## PA14_21820 (Peptidyl-prolyl cis-trans isomerase), Pseudomonas aeruginosa

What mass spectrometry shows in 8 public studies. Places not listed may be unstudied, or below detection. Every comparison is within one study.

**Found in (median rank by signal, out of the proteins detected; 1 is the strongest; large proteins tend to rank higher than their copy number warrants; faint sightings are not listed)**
- cultured cells; no. 220 of 2500 (8 studies, middle half 170 to 270)
- pellicle biofilm; no. 240 of 1800 (1 study)

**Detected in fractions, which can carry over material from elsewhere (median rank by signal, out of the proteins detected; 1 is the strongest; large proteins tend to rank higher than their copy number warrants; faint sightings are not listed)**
- cultured cells, polyphosphate granule-enriched pellet; no. 160 of 720 (1 study)